# Escherichia coli asnA, Aspartate--ammonia ligase

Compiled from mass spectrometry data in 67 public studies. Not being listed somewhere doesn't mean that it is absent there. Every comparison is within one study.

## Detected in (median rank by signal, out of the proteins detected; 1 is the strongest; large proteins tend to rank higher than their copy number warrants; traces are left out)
  cultured cells (Escherichia coli with Escherichia virus T7) | #480 of 2700 (1 study)
  cultured cells (Escherichia coli with Piromyces finnis) | #460 of 1600 (1 study)
  cultured cells | #530 of 1700 (53 studies, middle half 400 to 780)
  cultured cells (Escherichia coli with Eggerthella lenta) | #500 of 1300 (1 study)
  adhered cells | #560 of 950 (1 study)
  biofilm | #1000 of 2100 (2 studies, 840 to 1200)
  cultured cells (Escherichia coli with Escherichia phage hildybeyeler) | #1400 of 2400 (1 study)

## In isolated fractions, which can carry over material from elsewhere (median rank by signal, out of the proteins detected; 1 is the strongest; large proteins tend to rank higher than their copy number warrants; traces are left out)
  cultured cells, membrane vesicles, gradient fraction 8 | #220 of 2000 (1 study)
  cultured cells, membrane vesicles | #200 of 1500 (1 study)
  cultured cells, protein aggregates | #280 of 2400 (1 study)
  cultured cells, membrane vesicles, gradient fraction 10 | #200 of 1100 (1 study)
  cultured cells, membrane vesicles, gradient fraction 7 | #290 of 2000 (1 study)
  cultured cells, membranes | #330 of 2000 (1 study)
  cultured cells, membrane vesicles, gradient fraction 11 | #340 of 1900 (1 study)
  cultured cells, membrane vesicles, gradient fraction 6 | #350 of 2000 (1 study)
  cultured cells, membrane vesicles, gradient fraction 5 | #450 of 2000 (1 study)
  cultured cells, soluble fraction | #500 of 2100 (1 study)
  cultured cells, membrane vesicles, gradient fraction 4 | #540 of 2000 (1 study)

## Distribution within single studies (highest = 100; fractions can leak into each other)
  fractions of cultured cells: membrane vesicles, gradient fraction 8 100, membrane vesicles 92, membrane vesicles, gradient fraction 7 79, membrane vesicles, gradient fraction 10 68, down to membrane vesicles, gradient fraction 3 35
  fractions of cultured cells: Tris-soluble fraction 100, Tris/Triton X-100-soluble fraction 15, Tris/SDS-soluble fraction 10

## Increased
  TMN vs water control — biofilms of Escherichia coli strain Ec775 — 2.1x (n=4)
  dnaKJ and lon deletion vs wild type — Escherichia coli MG1655 cells grown in LB — 2.1x (n=2)
  valine added vs no addition, editing-deficient IleRS with clpB deletion — Escherichia coli K-12 cells — 2.3x (n=4)
  norvaline added vs no addition, editing-deficient IleRS with clpB deletion — Escherichia coli K-12 cells — 2x (n=4)
  valine added vs no addition, editing-deficient IleRS — Escherichia coli K-12 cells — 1.8x (n=4)
  norvaline added vs no addition, editing-deficient IleRS — Escherichia coli K-12 cells — 1.7x (n=4)
  90 min outgrowth vs stationary phase (0 min) — Escherichia coli K-12 cells growing in LB — 1.9x (n=2)
  5x rnpA49 amplification vs rnpA49 parent, both at 30 C — Escherichia coli K-12 MG1655 cultures — 2.6x (n=2)
  5x rnpA49 amplification vs rnpA49 parent, both at 40 C — Escherichia coli K-12 MG1655 cultures — 1.5x (n=2)
  recA deletion vs wild type, both treated with ciprofloxacin — Escherichia coli ATCC 25922 cultures in LB medium — 1.6x (n=6)
  recA deletion vs wild type, both treated with ciprofloxacin — Escherichia coli clinical isolate FI14 cultures in LB medium — 2.1x (n=6)
  0.45 mM glyphosate from start (chronic) vs vehicle control — Escherichia coli K-12 MG1655 cultures in minimal medium — 2x (n=3)
  0.95 mM glyphosate from start (chronic) vs vehicle control — Escherichia coli K-12 MG1655 cultures in minimal medium — 1.8x (n=3)
  0.95 mM glyphosate added at 4 h (acute) vs vehicle control — Escherichia coli K-12 MG1655 cultures in minimal medium — 2.2x (n=3)
  glucose plus casamino acids vs glucose only, wild type — Escherichia coli BW25113 cells grown in M9 minimal medium — 6.1x (n=3)
  glucose plus casamino acids vs glucose only, argR deletion — Escherichia coli BW25113 cells grown in M9 minimal medium — 8.4x (n=3)
  glucose plus casamino acids vs glucose only, strain LY177 — Escherichia coli cells grown in M9 minimal medium — 3.8x (n=3)
  tolC ybjP double deletion vs wild type, exponential phase — Escherichia coli BW25113 cells grown in Mueller Hinton broth, exponential phase — 2.1x (n=3)
  0.05 mM IPTG vs no IPTG, phaB plasmid — engineered E. coli strain MX203 cultures — 2.5x (n=3)
  0.5 mM IPTG vs no IPTG, phaB plasmid — engineered E. coli strain MX203 cultures — 1.9x (n=3)
  EPEC-0 infection (2 h) vs uninfected — human SNU-C5 colorectal cancer cells — 2.5x (n=2)
  EPEC-1 infection (2 h) vs uninfected — human SNU-C5 colorectal cancer cells — 11x (n=2)
  EPEC-2 infection (2 h) vs uninfected — human SNU-C5 colorectal cancer cells — 9.8x (n=2)
  EPEC-1 TirAA infection (2 h) vs uninfected — human SNU-C5 colorectal cancer cells — 14x (n=2)

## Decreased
  pta mutant vs wild type — Escherichia coli cells — 1.8x (n=3)
  human serum vs RPMI medium, 2 h — Escherichia coli clinical strain B36 cells — 3x (n=6)
  human serum vs RPMI medium, 2 h — Escherichia coli clinical strain MS14384 cells — 4x (n=6)
  human serum vs RPMI medium, 2 h — Escherichia coli clinical strain MS14387 cells — 2.8x (n=6)
  miaA deletion vs wild type — extraintestinal pathogenic Escherichia coli strain UTI89 grown in LB to mid-log phase — 2.3x (n=3)
  relA spoT double mutant vs wild type — Escherichia coli MG1655 cultures grown to mid-log phase — 3.2x (n=3)
  sdsR deletion vs wild type — Escherichia coli K-12 MG1655 cells grown in Gutnick minimal medium and nitrogen-starved for 24 h — 4x (n=3)
  hfq deletion vs wild type — Escherichia coli K-12 MG1655 cells grown in Gutnick minimal medium and nitrogen-starved for 24 h — 1.8x (n=3)
  nitroxoline-resistant mutant M10 vs wild type — Escherichia coli ATCC 25922 grown to early stationary phase in Mueller-Hinton broth — 2.1x (n=4)
  lon E240K suppressor vs rnpA49 parent, both at 40 C — Escherichia coli K-12 MG1655 cultures — 1.7x (n=2)
  corramycin (0.125x MIC) vs DMSO — Escherichia coli ATCC 25922 cells grown in LB to early stationary phase — 2.1x (n=4)
  Resc4 expression vs natural metC expression — soluble fraction of E. coli delta metC cells grown in minimal medium to stationary phase — 2.2x (n=3)

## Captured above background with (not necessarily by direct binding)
  probe A-PM-P2 50 µM vs DMSO — probe-labelled Escherichia coli K-12 cells, avidin pull-down — 2.4x (n=4)

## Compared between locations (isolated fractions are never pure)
  Tris/Triton X-100-soluble fraction vs Tris-soluble fraction — Escherichia coli K-12 MG1655 cells grown in LB to early stationary phase — 4.2x lower (n=3)
  Tris/SDS-soluble fraction vs Tris-soluble fraction — Escherichia coli K-12 MG1655 cells grown in LB to early stationary phase — 7x lower (n=3)